# Proteins in conditioned medium of human pancreatic ductal adenocarcinoma cell lines [1-251 of 1759]

Conditioned medium was collected from cultures of the human pancreatic ductal adenocarcinoma lines CFPAC-1, HPAF-II, SU.86.86, Panc 03.27, MIA PaCa-2 and PANC-1, grown with dialyzed fetal bovine serum. The medium was cleared of cells and debris by centrifugation and 0.22 µm filtration, then concentrated on a 3 kDa cutoff filter. The proteins were fractionated by reversed-phase chromatography, digested and identified by LC-MS/MS, with abundance estimated from spectral counts.

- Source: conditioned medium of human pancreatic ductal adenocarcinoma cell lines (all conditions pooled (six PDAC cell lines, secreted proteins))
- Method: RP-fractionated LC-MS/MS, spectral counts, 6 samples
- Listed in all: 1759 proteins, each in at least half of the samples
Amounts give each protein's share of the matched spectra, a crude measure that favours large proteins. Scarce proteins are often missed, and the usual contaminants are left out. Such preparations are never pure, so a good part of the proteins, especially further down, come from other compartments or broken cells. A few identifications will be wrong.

ENO1 (Alpha-enolase) [P06733]: 2.6%; C3 (Complement C3) [P01024]: 2.3%; TGFBI (Transforming growth factor-beta-induced protein ig-h3) [Q15582]: 1.4%; PKM (Pyruvate kinase PKM) [P14618]: 1.3%; ACTB (Actin, cytoplasmic 1) [P60709]: 1.2%; LGALS3BP (Galectin-3-binding protein) [Q08380]: 1.2%; FLNB (Filamin-B) [O75369]: 1.1%; ACTN4 (Alpha-actinin-4) [O43707]: 1.1%; ITGA2 (Integrin alpha-2) [P17301]: 1.1%; TGM2 (Protein-glutamine gamma-glutamyltransferase 2) [P21980]: 1%; HSPA8 (Heat shock cognate 71 kDa protein) [P11142]: 0.98%; KRT8 (Keratin, type II cytoskeletal 8) [P05787]: 0.93%; HSP90AA1 (Heat shock protein HSP 90-alpha) [P07900]: 0.93%; ITGB4 (Integrin beta-4) [P16144]: 0.88%; HSP90AB1 (Heat shock protein HSP 90-beta) [P08238]: 0.86%; CFL1 (Cofilin-1) [P23528]: 0.82%; MYH9 (Myosin-9) [P35579]: 0.81%; FLNA (Filamin-A) [P21333]: 0.76%; FASN (Fatty acid synthase) [P49327]: 0.74%; PFN1 (Profilin-1) [P07737]: 0.7%.
ITGB1 (Integrin beta-1) [P05556]: 0.69%; TKT (Transketolase) [P29401]: 0.63%; PGK1 (Phosphoglycerate kinase 1) [P00558]: 0.6%; ACTA2 (Actin, aortic smooth muscle) [P62736]: 0.6%; HSPG2 (Basement membrane-specific heparan sulfate proteoglycan core protein) [P98160]: 0.59%; EEF2 (Elongation factor 2) [P13639]: 0.58%; TUBB (Tubulin beta chain) [P07437]: 0.58%; CTSD (Cathepsin D) [P07339]: 0.56%; LCN2 (Neutrophil gelatinase-associated lipocalin) [P80188]: 0.56%, found in 5 of 6; DSG2 (Desmoglein-2) [Q14126]: 0.56%; PLAU (Urokinase-type plasminogen activator) [P00749]: 0.55%; ITGAV (Integrin alpha-V) [P06756]: 0.55%; TFRC (Transferrin receptor protein 1) [P02786]: 0.54%; KRT19 (Keratin, type I cytoskeletal 19) [P08727]: 0.53%; MMP7 (Matrilysin) [P09237]: 0.51%, found in 5 of 6; GAPDH (Glyceraldehyde-3-phosphate dehydrogenase) [P04406]: 0.51%; EPHA2 (Ephrin type-A receptor 2) [P29317]: 0.5%; UBA1 (Ubiquitin-like modifier-activating enzyme 1) [P22314]: 0.49%; KRT18 (Keratin, type I cytoskeletal 18) [P05783]: 0.49%; TUBB4B (Tubulin beta-4B chain) [P68371]: 0.48%.
AHNAK (Neuroblast differentiation-associated protein AHNAK) [Q09666]: 0.47%; CLSTN1 (Calsyntenin-1) [O94985]: 0.47%; GSN (Gelsolin) [P06396]: 0.45%; FAM3C (Protein FAM3C) [Q92520]: 0.45%; CD109 (CD109 antigen) [Q6YHK3]: 0.43%; EZR (Ezrin) [P15311]: 0.43%; THBS1 (Thrombospondin-1) [P07996]: 0.43%; HLA-A (HLA class I histocompatibility antigen, A alpha chain) [P04439]: 0.42%; AHCY (Adenosylhomocysteinase) [P23526]: 0.42%; HSPA5 (Endoplasmic reticulum chaperone BiP) [P11021]: 0.41%; LDHB (L-lactate dehydrogenase B chain) [P07195]: 0.39%; CD44 (CD44 antigen) [P16070]: 0.39%; TLN1 (Talin-1) [Q9Y490]: 0.39%; PSAP (Prosaposin) [P07602]: 0.39%; TPI1 (Triosephosphate isomerase) [P60174]: 0.38%; HSPA1A (Heat shock 70 kDa protein 1A) [P0DMV8]: 0.37%; QSOX1 (Sulfhydryl oxidase 1) [O00391]: 0.36%; ANXA1 (Annexin A1) [P04083]: 0.36%; TUBA1B (Tubulin alpha-1B chain) [P68363]: 0.35%; NCL (Nucleolin) [P19338]: 0.35%.
CDH17 (Cadherin-17) [Q12864]: 0.35%, found in 4 of 6; MYOF (Myoferlin) [Q9NZM1]: 0.34%; IQGAP1 (Ras GTPase-activating-like protein IQGAP1) [P46940]: 0.33%; PLEC (Plectin) [Q15149]: 0.33%; NT5E (5'-nucleotidase) [P21589]: 0.33%; CST3 (Cystatin-C) [P01034]: 0.33%; MIF (Macrophage migration inhibitory factor) [P14174]: 0.32%; EEF1G (Elongation factor 1-gamma) [P26641]: 0.32%; ALDOA (Fructose-bisphosphate aldolase A) [P04075]: 0.32%; ITGA6 (Integrin alpha-6) [P23229]: 0.31%; PPIA (Peptidyl-prolyl cis-trans isomerase A) [P62937]: 0.31%; VCL (Vinculin) [P18206]: 0.31%; LAMA3 (Laminin subunit alpha-3) [Q16787]: 0.31%, found in 4 of 6; HSPD1 (60 kDa heat shock protein, mitochondrial) [P10809]: 0.3%; CAPN1 (Calpain-1 catalytic subunit) [P07384]: 0.3%; ITGA3 (Integrin alpha-3) [P26006]: 0.29%; AGRN (Agrin) [O00468]: 0.29%; CDH1 (Cadherin-1) [P12830]: 0.29%; ACTN1 (Alpha-actinin-1) [P12814]: 0.28%; LAMB3 (Laminin subunit beta-3) [Q13751]: 0.28%, found in 4 of 6.
LAMA5 (Laminin subunit alpha-5) [O15230]: 0.28%; PCDH1 (Protocadherin-1) [Q08174]: 0.27%; SPINT1 (Kunitz-type protease inhibitor 1) [O43278]: 0.26%; RNH1 (Ribonuclease inhibitor) [P13489]: 0.26%; GPI (Glucose-6-phosphate isomerase) [P06744]: 0.25%; LDHA (L-lactate dehydrogenase A chain) [P00338]: 0.25%; GSTP1 (Glutathione S-transferase P) [P09211]: 0.25%; CFB (Complement factor B) [P00751]: 0.25%; APLP2 (Amyloid beta precursor like protein 2) [Q06481]: 0.25%; F3 (Tissue factor) [P13726]: 0.24%; EPCAM (Epithelial cell adhesion molecule) [P16422]: 0.24%; WDR1 (WD repeat-containing protein 1) [O75083]: 0.24%; TIMP1 (Metalloproteinase inhibitor 1) [P01033]: 0.24%; PRDX1 (Peroxiredoxin-1) [Q06830]: 0.24%; TIMP2 (Metalloproteinase inhibitor 2) [P16035]: 0.24%; YWHAE (14-3-3 protein epsilon) [P62258]: 0.23%; PDIA4 (Protein disulfide-isomerase A4) [P13667]: 0.23%; GOLM1 (Golgi membrane protein 1) [Q8NBJ4]: 0.23%; LAMC2 (Laminin subunit gamma-2) [Q13753]: 0.23%; PTPRF (Receptor-type tyrosine-protein phosphatase F) [P10586]: 0.22%.
APP (Amyloid-beta precursor protein) [P05067]: 0.22%; FSCN1 (Fascin) [Q16658]: 0.22%; CLU (Clusterin) [P10909]: 0.22%; KRT7 (Keratin, type II cytoskeletal 7) [P08729]: 0.21%, found in 4 of 6; SLC3A2 (Amino acid transporter heavy chain SLC3A2) [P08195]: 0.21%; HSP90B1 (Endoplasmin) [P14625]: 0.21%; LGALS1 (Galectin-1) [P09382]: 0.21%; LMNA (Prelamin-A/C) [P02545]: 0.21%; B2M (Beta-2-microglobulin) [P61769]: 0.21%; ATP5F1B (ATP synthase F(1) complex subunit beta, mitochondrial) [P06576]: 0.21%; HLA-C (HLA class I histocompatibility antigen, C alpha chain) [P10321]: 0.21%; HEXA (Beta-hexosaminidase subunit alpha) [P06865]: 0.2%; NPEPPS (Puromycin-sensitive aminopeptidase) [P55786]: 0.2%; BSG (Basigin) [P35613]: 0.2%; VIM (Vimentin) [P08670]: 0.2%, found in 5 of 6; HSPA4 (Heat shock 70 kDa protein 4) [P34932]: 0.2%; GGH (Gamma-glutamyl hydrolase) [Q92820]: 0.2%; KPNB1 (Importin subunit beta-1) [Q14974]: 0.19%; MELTF (Melanotransferrin) [P08582]: 0.19%; HSPA9 (Stress-70 protein, mitochondrial) [P38646]: 0.19%.
SDC4 (Syndecan-4) [P31431]: 0.19%; ADAM10 (Disintegrin and metalloproteinase domain-containing protein 10) [O14672]: 0.19%; ACLY (ATP-citrate synthase) [P53396]: 0.19%; PLAT (Tissue-type plasminogen activator) [P00750]: 0.19%, found in 4 of 6; CTSB (Cathepsin B) [P07858]: 0.19%; GANAB (Neutral alpha-glucosidase AB) [Q14697]: 0.18%; PYGB (Glycogen phosphorylase, brain form) [P11216]: 0.18%; SERPINB1 (Leukocyte elastase inhibitor) [P30740]: 0.18%; EFEMP1 (EGF-containing fibulin-like extracellular matrix protein 1) [Q12805]: 0.18%, found in 5 of 6; DCBLD2 (Discoidin, CUB and LCCL domain-containing protein 2) [Q96PD2]: 0.18%; XRCC5 (X-ray repair cross-complementing protein 5) [P13010]: 0.18%; TXN (Thioredoxin) [P10599]: 0.17%; ALCAM (CD166 antigen) [Q13740]: 0.17%, found in 5 of 6; PGD (6-phosphogluconate dehydrogenase, decarboxylating) [P52209]: 0.17%; CCT8 (T-complex protein 1 subunit theta) [P50990]: 0.17%; TXNRD1 (Thioredoxin reductase 1, cytoplasmic) [Q16881]: 0.17%; ATP1A1 (Sodium/potassium-transporting ATPase subunit alpha-1) [P05023]: 0.17%; CTSC (Dipeptidyl peptidase 1) [P53634]: 0.17%; MSN (Moesin) [P26038]: 0.16%; XPO1 (Exportin-1) [O14980]: 0.16%.
ANXA2P2 (Putative annexin A2-like protein) [A6NMY6]: 0.16%; EGFR (Epidermal growth factor receptor) [P00533]: 0.16%; MET (Hepatocyte growth factor receptor) [P08581]: 0.15%; YWHAQ (14-3-3 protein theta) [P27348]: 0.15%; TCP1 (T-complex protein 1 subunit alpha) [P17987]: 0.15%; IPO5 (Importin-5) [O00410]: 0.15%; HNRNPU (Heterogeneous nuclear ribonucleoprotein U) [Q00839]: 0.15%; CLIC1 (Chloride intracellular channel protein 1) [O00299]: 0.15%; ATP6AP1 (V-type proton ATPase subunit S1) [Q15904]: 0.15%; YWHAG (14-3-3 protein gamma) [P61981]: 0.14%; RPN1 (Dolichyl-diphosphooligosaccharide--protein glycosyltransferase subunit 1) [P04843]: 0.14%; S100A6 (Protein S100-A6) [P06703]: 0.14%; PLXNB2 (Plexin-B2) [O15031]: 0.14%; VCP (Transitional endoplasmic reticulum ATPase) [P55072]: 0.14%; LAMB1 (Laminin subunit beta-1) [P07942]: 0.14%, found in 5 of 6; NME2 (Nucleoside diphosphate kinase B) [P22392]: 0.14%; S100A11 (Protein S100-A11) [P31949]: 0.14%; SERPING1 (Plasma protease C1 inhibitor) [P05155]: 0.14%; CDH2 (Cadherin-2) [P19022]: 0.13%, found in 4 of 6; TALDO1 (Transaldolase) [P37837]: 0.13%.
HMGB1 (High mobility group protein B1) [P09429]: 0.13%; CAP1 (Adenylyl cyclase-associated protein 1) [Q01518]: 0.13%; LAMC1 (Laminin subunit gamma-1) [P11047]: 0.13%; CALR (Calreticulin) [P27797]: 0.13%; F11R (Junctional adhesion molecule A) [Q9Y624]: 0.13%; KLK6 (Kallikrein-6) [Q92876]: 0.13%, found in 4 of 6; PGAM1 (Phosphoglycerate mutase 1) [P18669]: 0.13%; SERPINB6 (Serpin B6) [P35237]: 0.13%; DAG1 (Dystroglycan 1) [Q14118]: 0.13%; SLC39A10 (Zinc transporter ZIP10) [Q9ULF5]: 0.13%; MAN2A1 (Alpha-mannosidase 2) [Q16706]: 0.12%, found in 5 of 6; CST6 (Cystatin-M) [Q15828]: 0.12%, found in 4 of 6; NME1 (Nucleoside diphosphate kinase A) [P15531]: 0.12%; CP (Ceruloplasmin) [P00450]: 0.12%, found in 3 of 6; ANXA2 (Annexin A2) [P07355]: 0.12%, found in 5 of 6; ALDH2 (Aldehyde dehydrogenase, mitochondrial) [P05091]: 0.12%; ANXA3 (Annexin A3) [P12429]: 0.12%, found in 5 of 6; TUBA3C (Isoform of Q13748, Isoform 2 of Tubulin alpha-3C/D chain) [Q13748]: 0.12%; EIF4G1 (Eukaryotic translation initiation factor 4 gamma 1) [Q04637]: 0.12%; LIPA (Lysosomal acid lipase/cholesteryl ester hydrolase) [P38571]: 0.12%.
EEF1A2 (Elongation factor 1-alpha 2) [Q05639]: 0.12%; PLOD1 (Procollagen-lysine,2-oxoglutarate 5-dioxygenase 1) [Q02809]: 0.12%, found in 5 of 6; VDAC2 (Non-selective voltage-gated ion channel VDAC2) [P45880]: 0.11%; PDIA3 (Protein disulfide-isomerase A3) [P30101]: 0.11%; YWHAB (14-3-3 protein beta/alpha) [P31946]: 0.11%; LGMN (Legumain) [Q99538]: 0.11%, found in 5 of 6; MDH1 (Malate dehydrogenase, cytoplasmic) [P40925]: 0.11%; ADAM9 (Disintegrin and metalloproteinase domain-containing protein 9) [Q13443]: 0.11%; LSR (Lipolysis-stimulated lipoprotein receptor) [Q86X29]: 0.11%; FUCA2 (Plasma alpha-L-fucosidase) [Q9BTY2]: 0.11%; LMAN2 (Vesicular integral-membrane protein VIP36) [Q12907]: 0.11%; GALNT2 (Polypeptide N-acetylgalactosaminyltransferase 2) [Q10471]: 0.11%; RNPEP (Aminopeptidase B) [Q9H4A4]: 0.11%; ADGRG6 (Adhesion G-protein coupled receptor G6) [Q86SQ4]: 0.11%; SPTAN1 (Spectrin alpha chain, non-erythrocytic 1) [Q13813]: 0.11%, found in 5 of 6; CAPN2 (Calpain-2 catalytic subunit) [P17655]: 0.11%; HNRNPA1 (Heterogeneous nuclear ribonucleoprotein A1) [P09651]: 0.11%; TACSTD2 (Tumor-associated calcium signal transducer 2) [P09758]: 0.11%, found in 4 of 6; RPN2 (Dolichyl-diphosphooligosaccharide--protein glycosyltransferase subunit 2) [P04844]: 0.11%; SPTBN1 (Spectrin beta chain, non-erythrocytic 1) [Q01082]: 0.11%, found in 5 of 6.
FSTL1 (Follistatin-related protein 1) [Q12841]: 0.11%, found in 5 of 6; GDI2 (Rab GDP dissociation inhibitor beta) [P50395]: 0.1%; CTSZ (Cathepsin Z) [Q9UBR2]: 0.1%; PCNA (Proliferating cell nuclear antigen) [P12004]: 0.1%; CCT4 (T-complex protein 1 subunit delta) [P50991]: 0.1%; HNRNPK (Heterogeneous nuclear ribonucleoprotein K) [P61978]: 0.1%; TUBB4A (Tubulin beta-4A chain) [P04350]: 0.1%; SERPINA3 (Alpha-1-antichymotrypsin) [P01011]: 0.1%; EPRS1 (Bifunctional glutamate/proline--tRNA ligase) [P07814]: 0.1%; DPP3 (Dipeptidyl peptidase 3) [Q9NY33]: 0.1%; ATP2A2 (Sarcoplasmic/endoplasmic reticulum calcium ATPase 2) [P16615]: 0.1%; RAN (GTP-binding nuclear protein Ran) [P62826]: 0.1%; UBB (Polyubiquitin-B) [P0CG47]: 0.1%; ANXA5 (Annexin A5) [P08758]: 0.1%; NAGLU (Alpha-N-acetylglucosaminidase) [P54802]: 0.099%; CD59 (CD59 glycoprotein) [P13987]: 0.096%; CDCP1 (CUB domain-containing protein 1) [Q9H5V8]: 0.096%; PROCR (Endothelial protein C receptor) [Q9UNN8]: 0.096%; NUCB1 (Nucleobindin-1) [Q02818]: 0.095%; CFH (Complement factor H) [P08603]: 0.095%, found in 5 of 6.
AXL (Tyrosine-protein kinase receptor UFO) [P30530]: 0.094%; EEF1B2 (Elongation factor 1-beta) [P24534]: 0.093%; ARHGDIA (Rho GDP-dissociation inhibitor 1) [P52565]: 0.093%; PEBP1 (Phosphatidylethanolamine-binding protein 1) [P30086]: 0.093%; PNP (Purine nucleoside phosphorylase) [P00491]: 0.093%; BTD (Biotinidase) [P43251]: 0.093%; ACTC1 (Actin, alpha cardiac muscle 1) [P68032]: 0.092%, found in 4 of 6; U2AF2 (Splicing factor U2AF 65 kDa subunit) [P26368]: 0.092%; TAGLN2 (Transgelin-2) [P37802]: 0.091%; MYL6 (Myosin light polypeptide 6) [P60660]: 0.091%; COL6A1 (Collagen alpha-1(VI) chain) [P12109]: 0.091%; SLC25A5 (ADP/ATP translocase 2) [P05141]: 0.091%; PCDH7 (Protocadherin-7) [O60245]: 0.09%, found in 5 of 6; CCT2 (T-complex protein 1 subunit beta) [P78371]: 0.09%; IGFBP3 (Insulin-like growth factor-binding protein 3) [P17936]: 0.09%, found in 5 of 6; STIP1 (Stress-induced-phosphoprotein 1) [P31948]: 0.089%; PLTP (Phospholipid transfer protein) [P55058]: 0.089%; AP1B1 (AP-1 complex subunit beta-1) [Q10567]: 0.089%; ERAP1 (Endoplasmic reticulum aminopeptidase 1) [Q9NZ08]: 0.088%; CANX (Calnexin) [P27824]: 0.088%.
RDX (Radixin) [P35241]: 0.088%, found in 5 of 6; HNRNPD (Heterogeneous nuclear ribonucleoprotein D0) [Q14103]: 0.088%; FDPS (Farnesyl pyrophosphate synthase) [P14324]: 0.087%; DKK1 (Dickkopf-related protein 1) [O94907]: 0.086%, found in 4 of 6; ST14 (Suppressor of tumorigenicity 14 protein) [Q9Y5Y6]: 0.086%, found in 4 of 6; IGFBP6 (Insulin-like growth factor-binding protein 6) [P24592]: 0.085%; MDH2 (Malate dehydrogenase, mitochondrial) [P40926]: 0.085%; GPC1 (Glypican-1) [P35052]: 0.085%; NPM1 (Nucleophosmin) [P06748]: 0.084%; SERPINE1 (Plasminogen activator inhibitor 1) [P05121]: 0.084%, found in 4 of 6; ILF2 (Interleukin enhancer-binding factor 2) [Q12905]: 0.083%.

Secreted and shed proteins rank high, including complement C3, TGFBI, LGALS3BP, LCN2, MMP7, PLAU, THBS1, HSPG2 and cathepsin D. Abundant cytoplasmic proteins and membrane receptors (ENO1, PKM, actin, integrins) are also prominent. These probably come from extracellular vesicles and from cells that lysed during culture, because the filtration does not remove vesicles.